TOMM6 (Translocase of outer mitochondrial membrane 6) in Gallus gallus

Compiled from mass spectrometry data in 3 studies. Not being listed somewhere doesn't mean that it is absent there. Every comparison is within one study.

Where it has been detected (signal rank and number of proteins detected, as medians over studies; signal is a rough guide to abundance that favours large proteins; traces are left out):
- liver	#1600 of 5300 (1 study)
- brain	#3800 of 6300 (1 study)
- midbrain	#3700 of 5800 (1 study)